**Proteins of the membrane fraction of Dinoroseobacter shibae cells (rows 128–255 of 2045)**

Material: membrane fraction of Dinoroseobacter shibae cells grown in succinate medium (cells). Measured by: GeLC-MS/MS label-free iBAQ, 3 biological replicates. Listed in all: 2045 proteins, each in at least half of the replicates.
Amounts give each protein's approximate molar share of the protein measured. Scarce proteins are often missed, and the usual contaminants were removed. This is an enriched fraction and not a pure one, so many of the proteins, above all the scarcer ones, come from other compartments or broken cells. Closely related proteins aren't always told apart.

| id | description | share (ppm) | detected in |
| --- | --- | --- | --- |
| Dshi_1486 | BCCT transporter[Dinoroseobacter shibae DFL-12 DSM 16493] | 1600 | 3/3 |
| Dshi_3075 | electron transfer flavoprotein-ubiquinone[Dinoroseobacter shibae DFL-12 DSM 16493] | 1600 | 3/3 |
| Dshi_3111 | arylsulfatase precursor[Dinoroseobacter shibae DFL-12 DSM 16493] | 1600 | 3/3 |
| Dshi_0309 | DNA-directed RNA polymerase, alpha subunit[Dinoroseobacter shibae DFL-12 DSM 16493] | 1600 | 3/3 |
| Dshi_2048 | Mce/MlaD domain-containing protein | 1600 | 3/3 |
| Dshi_2656 | putative bifunctional SAT/APS kinase: sulfate[Dinoroseobacter shibae DFL-12 DSM 16493] | 1600 | 3/3 |
| Dshi_3045 | putative glycosyl transferase[Dinoroseobacter shibae DFL-12 DSM 16493] | 1600 | 3/3 |
| rplD | Large ribosomal subunit protein uL4 | 1500 | 3/3 |
| rplR | Large ribosomal subunit protein uL18 | 1500 | 3/3 |
| rpsC | Small ribosomal subunit protein uS3 | 1500 | 3/3 |
| Dshi_3608 | Lipoprotein | 1500 | 2/3 |
| Dshi_1453 | putative sulfonate/nitrate transport system[Dinoroseobacter shibae DFL-12 DSM 16493] | 1400 | 3/3 |
| Dshi_2471 | UDP-N-acetylmuramoylalanyl-D-glutamate--2,[Dinoroseobacter shibae DFL-12 DSM 16493] | 1400 | 3/3 |
| napA | Periplasmic nitrate reductase | 1400 | 3/3 |
| proA | Gamma-glutamyl phosphate reductase | 1400 | 3/3 |
| Dshi_1634 | putative alpha/beta hydrolase[Dinoroseobacter shibae DFL-12 DSM 16493] | 1400 | 3/3 |
| Dshi_0143 | nitrogen regulatory protein P-II[Dinoroseobacter shibae DFL-12 DSM 16493] | 1400 | 3/3 |
| rpsL | Small ribosomal subunit protein uS12 | 1400 | 3/3 |
| Dshi_2160 | dihydrolipoyllysine-residue acetyltransferase[Dinoroseobacter shibae DFL-12 DSM 16493] | 1400 | 3/3 |
| Dshi_2317 | cyclopropane-fatty-acyl-phospholipid synthase[Dinoroseobacter shibae DFL-12 DSM 16493] | 1400 | 3/3 |
| Dshi_0914 | glycine oxidase ThiO[Dinoroseobacter shibae DFL-12 DSM 16493] | 1400 | 3/3 |
| Dshi_1395 | acetyl-CoA carboxylase[Dinoroseobacter shibae DFL-12 DSM 16493] | 1400 | 3/3 |
| rpoC | DNA-directed RNA polymerase subunit beta' | 1400 | 3/3 |
| rplQ | Large ribosomal subunit protein bL17 | 1400 | 3/3 |
| Dshi_0161 | possible cobalt transporter, subunit CbtA[Dinoroseobacter shibae DFL-12 DSM 16493] | 1300 | 3/3 |
| Dshi_0171 | sirohydrochlorin cobaltochelatase[Dinoroseobacter shibae DFL-12 DSM 16493] | 1300 | 3/3 |
| Dshi_1679 | Lipoprotein | 1300 | 3/3 |
| Dshi_1443 | TRAP transporter solute receptor[Dinoroseobacter shibae DFL-12 DSM 16493] | 1300 | 3/3 |
| Dshi_1574 | nitrogen assimilation regulator receiver[Dinoroseobacter shibae DFL-12 DSM 16493] | 1300 | 3/3 |
| rplK | Large ribosomal subunit protein uL11 | 1300 | 3/3 |
| bchL | Light-independent protochlorophyllide reductase iron-sulfur ATP-binding protein | 1300 | 3/3 |
| Dshi_2293 | secretion protein[Dinoroseobacter shibae DFL-12 DSM 16493] | 1300 | 3/3 |
| Dshi_1008 | enoyl-(acyl-carrier-protein) reductase[Dinoroseobacter shibae DFL-12 DSM 16493] | 1300 | 3/3 |
| Dshi_3431 | regulatory protein SenC[Dinoroseobacter shibae DFL-12 DSM 16493] | 1300 | 3/3 |
| Dshi_0915 | phosphomethylpyrimidine kinase[Dinoroseobacter shibae DFL-12 DSM 16493] | 1300 | 3/3 |
| purM | Phosphoribosylformylglycinamidine cyclo-ligase | 1200 | 3/3 |
| Dshi_1941 | NMT1/THI5 family protein[Dinoroseobacter shibae DFL-12 DSM 16493] | 1200 | 3/3 |
| rplI | Large ribosomal subunit protein bL9 | 1200 | 3/3 |
| Dshi_1115 | ATP-dependent metalloprotease FtsH[Dinoroseobacter shibae DFL-12 DSM 16493] | 1200 | 3/3 |
| Dshi_1572 | nitrogen assimilation regulator receiver[Dinoroseobacter shibae DFL-12 DSM 16493] | 1200 | 3/3 |
| Dshi_0852 | lipid A ABC exporter family[Dinoroseobacter shibae DFL-12 DSM 16493] | 1200 | 3/3 |
| Dshi_3755 | filamentation induced by cAMP protein Fic[Dinoroseobacter shibae DFL-12 DSM 16493] | 1200 | 3/3 |
| Dshi_2604 | DUF805 domain-containing protein | 1200 | 3/3 |
| Dshi_1068 | Lipoprotein | 1200 | 3/3 |
| Dshi_1546 | DUF502 domain-containing protein | 1100 | 3/3 |
| Dshi_3054 | phospholipid/glycerol acyltransferase[Dinoroseobacter shibae DFL-12 DSM 16493] | 1100 | 3/3 |
| Dshi_0056 | LPS-assembly lipoprotein | 1100 | 3/3 |
| Dshi_0899 | Uncharacterized protein | 1100 | 3/3 |
| Dshi_2343 | Uncharacterized protein | 1100 | 3/3 |
| mscL | Large-conductance mechanosensitive channel | 1100 | 3/3 |
| Dshi_0924 | sporulation domain protein[Dinoroseobacter shibae DFL-12 DSM 16493] | 1100 | 3/3 |
| purC | Phosphoribosylaminoimidazole-succinocarboxamide synthase | 1100 | 3/3 |
| Dshi_3544 | aerobic magnesium-protoporphyrin IX monomethyl[Dinoroseobacter shibae DFL-12 DSM 16493] | 1100 | 3/3 |
| Dshi_1460 | ribosomal protein L21[Dinoroseobacter shibae DFL-12 DSM 16493] | 1100 | 3/3 |
| Dshi_1329 | proton-translocating NADH-quinone[Dinoroseobacter shibae DFL-12 DSM 16493] | 1100 | 3/3 |
| argB | Acetylglutamate kinase | 1100 | 3/3 |
| Dshi_2197 | hypothetical protein[Dinoroseobacter shibae DFL-12 DSM 16493] | 1100 | 3/3 |
| Dshi_2865 | succinate dehydrogenas flavoprotein subunit[Dinoroseobacter shibae DFL-12 DSM 16493] | 1100 | 3/3 |
| Dshi_1968 | pyruvate dehydrogenase E1 component[Dinoroseobacter shibae DFL-12 DSM 16493] | 1100 | 3/3 |
| trpB | Tryptophan synthase beta chain | 1100 | 3/3 |
| psd | Phosphatidylserine decarboxylase proenzyme | 1000 | 3/3 |
| Dshi_3376 | flagellar P-ring protein FlgI[Dinoroseobacter shibae DFL-12 DSM 16493] | 1000 | 3/3 |
| Dshi_1639 | Uncharacterized protein | 1000 | 3/3 |
| rplS | Large ribosomal subunit protein bL19 | 1000 | 3/3 |
| Dshi_2940 | OmpA-like domain-containing protein | 1000 | 3/3 |
| Dshi_0541 | oxygen-independent coproporphyrinogen III[Dinoroseobacter shibae DFL-12 DSM 16493] | 1000 | 3/3 |
| Dshi_3101 | OmpA domain protein[Dinoroseobacter shibae DFL-12 DSM 16493] | 1000 | 3/3 |
| Dshi_2010 | phosphonates import ATP-binding protein[Dinoroseobacter shibae DFL-12 DSM 16493] | 1000 | 3/3 |
| Dshi_3647 | conjugation TrbI family protein[Dinoroseobacter shibae DFL-12 DSM 16493] | 1000 | 3/3 |
| Dshi_0337 | ATPases involved in chromosome partitioning-like[Dinoroseobacter shibae DFL-12 DSM 16493] | 1000 | 3/3 |
| Dshi_1338 | UspA domain protein[Dinoroseobacter shibae DFL-12 DSM 16493] | 1000 | 3/3 |
| rplC | Large ribosomal subunit protein uL3 | 990 | 3/3 |
| Dshi_0228 | pyruvate kinase[Dinoroseobacter shibae DFL-12 DSM 16493] | 990 | 3/3 |
| Dshi_1936 | TIGR01620 family protein | 990 | 3/3 |
| Dshi_1217 | AMP-dependent synthetase and ligase[Dinoroseobacter shibae DFL-12 DSM 16493] | 980 | 3/3 |
| Dshi_3317 | phosphoserine aminotransferase[Dinoroseobacter shibae DFL-12 DSM 16493] | 970 | 3/3 |
| rpmI | Large ribosomal subunit protein bL35 | 960 | 3/3 |
| Dshi_0747 | lipoprotein releasing system[Dinoroseobacter shibae DFL-12 DSM 16493] | 960 | 3/3 |
| purH | Bifunctional purine biosynthesis protein PurH | 940 | 3/3 |
| Dshi_0831 | uracil phosphoribosyltransferase[Dinoroseobacter shibae DFL-12 DSM 16493] | 940 | 3/3 |
| Dshi_2273 | homoserine dehydrogenase[Dinoroseobacter shibae DFL-12 DSM 16493] | 940 | 3/3 |
| Dshi_1498 | putative membrane-associated zinc[Dinoroseobacter shibae DFL-12 DSM 16493] | 930 | 3/3 |
| Dshi_1739 | DUF808 domain-containing protein | 920 | 3/3 |
| Dshi_2666 | MSP domain-containing protein | 920 | 3/3 |
| Dshi_1490 | extracellular solute-binding protein family 5[Dinoroseobacter shibae DFL-12 DSM 16493] | 910 | 3/3 |
| Dshi_0751 | protein of unknown function DUF344[Dinoroseobacter shibae DFL-12 DSM 16493] | 910 | 3/3 |
| Dshi_2182 | putative 3-oxoacyl-[acyl-carrier-protein][Dinoroseobacter shibae DFL-12 DSM 16493] | 910 | 3/3 |
| Dshi_0906 | binding-protein-dependent transport systems[Dinoroseobacter shibae DFL-12 DSM 16493] | 900 | 3/3 |
| Dshi_1526 | phospho-2-dehydro-3-deoxyheptonate aldolase[Dinoroseobacter shibae DFL-12 DSM 16493] | 900 | 3/3 |
| rpsE | Small ribosomal subunit protein uS5 | 890 | 3/3 |
| Dshi_3384 | transmembrane exosortase[Dinoroseobacter shibae DFL-12 DSM 16493] | 890 | 3/3 |
| Dshi_0090 | peptidase M23B[Dinoroseobacter shibae DFL-12 DSM 16493] | 890 | 3/3 |
| Dshi_2687 | putative pseudoazurin precursor[Dinoroseobacter shibae DFL-12 DSM 16493] | 880 | 3/3 |
| Dshi_3547 | cytochrome c2[Dinoroseobacter shibae DFL-12 DSM 16493] | 880 | 2/3 |
| Dshi_3958 | DSBA oxidoreductase[Dinoroseobacter shibae DFL-12 DSM 16493] | 880 | 3/3 |
| rpsN | Small ribosomal subunit protein uS14 | 880 | 3/3 |
| Dshi_2791 | 5-bromo-4-chloroindolyl phosphate hydrolysis protein | 870 | 3/3 |
| fusA | Elongation factor G | 870 | 3/3 |
| Dshi_1129 | type II and III secretion system protein[Dinoroseobacter shibae DFL-12 DSM 16493] | 870 | 3/3 |
| Dshi_0909 | NMT1/THI5 like domain protein[Dinoroseobacter shibae DFL-12 DSM 16493] | 870 | 3/3 |
| Dshi_1966 | dihydrolipoyl dehydrogenase[Dinoroseobacter shibae DFL-12 DSM 16493] | 840 | 3/3 |
| Dshi_3566 | PpiC-type peptidyl-prolyl cis-trans isomerase[Dinoroseobacter shibae DFL-12 DSM 16493] | 830 | 3/3 |
| Dshi_0160 | cobalamin biosynthesis protein CobW[Dinoroseobacter shibae DFL-12 DSM 16493] | 830 | 3/3 |
| Dshi_2373 | replicative DNA helicase[Dinoroseobacter shibae DFL-12 DSM 16493] | 830 | 3/3 |
| Dshi_0798 | acetylornithine and succinylornithine[Dinoroseobacter shibae DFL-12 DSM 16493] | 830 | 3/3 |
| Dshi_3374 | DNA polymerase III subunit beta[Dinoroseobacter shibae DFL-12 DSM 16493] | 830 | 3/3 |
| Dshi_1135 | putative signal transduction histidine kinase[Dinoroseobacter shibae DFL-12 DSM 16493] | 820 | 3/3 |
| Dshi_3609 | heavy metal translocating P-type ATPase[Dinoroseobacter shibae DFL-12 DSM 16493] | 810 | 3/3 |
| murC | UDP-N-acetylmuramate--L-alanine ligase | 810 | 3/3 |
| Dshi_1383 | ABC transporter related[Dinoroseobacter shibae DFL-12 DSM 16493] | 810 | 3/3 |
| Dshi_1900 | phosphomannomutase/phosphoglucomutase[Dinoroseobacter shibae DFL-12 DSM 16493] | 810 | 3/3 |
| Dshi_3430 | photosynthetic apparatus regulatory protein[Dinoroseobacter shibae DFL-12 DSM 16493] | 810 | 3/3 |
| Dshi_3018 | protein of unknown function DUF1523[Dinoroseobacter shibae DFL-12 DSM 16493] | 800 | 3/3 |
| Dshi_0214 | 3-hydroxybutyryl-CoA dehydrogenase[Dinoroseobacter shibae DFL-12 DSM 16493] | 800 | 3/3 |
| ubiG | Ubiquinone biosynthesis O-methyltransferase | 790 | 3/3 |
| Dshi_0620 | 3-oxoacyl-[acyl-carrier-protein] reductase[Dinoroseobacter shibae DFL-12 DSM 16493] | 790 | 3/3 |
| Dshi_1790 | NADH dependent enoyl-[acyl-carrier-protein][Dinoroseobacter shibae DFL-12 DSM 16493] | 790 | 3/3 |
| Dshi_3982 | conjugation TrbI family protein[Dinoroseobacter shibae DFL-12 DSM 16493] | 790 | 3/3 |
| coaD | Phosphopantetheine adenylyltransferase | 780 | 3/3 |
| Dshi_0019 | GTP-binding protein TypA[Dinoroseobacter shibae DFL-12 DSM 16493] | 760 | 3/3 |
| Dshi_1175 | protein of unknown function DUF583[Dinoroseobacter shibae DFL-12 DSM 16493] | 760 | 2/3 |
| Dshi_1777 | ATP-dependent protease La[Dinoroseobacter shibae DFL-12 DSM 16493] | 760 | 3/3 |
| Dshi_3411 | cytochrome c-type biogenesis protein CycK[Dinoroseobacter shibae DFL-12 DSM 16493] | 760 | 3/3 |
| Dshi_3381 | POTRA domain-containing protein | 750 | 3/3 |
| Dshi_2779 | BAX inhibitor (BI)-1/YccA family protein | 750 | 3/3 |
| rpiA | Ribose-5-phosphate isomerase A | 750 | 3/3 |
| Dshi_0788 | nicotinate-nucleotide--[Dinoroseobacter shibae DFL-12 DSM 16493] | 740 | 3/3 |
| rpmA | Large ribosomal subunit protein bL27 | 740 | 2/3 |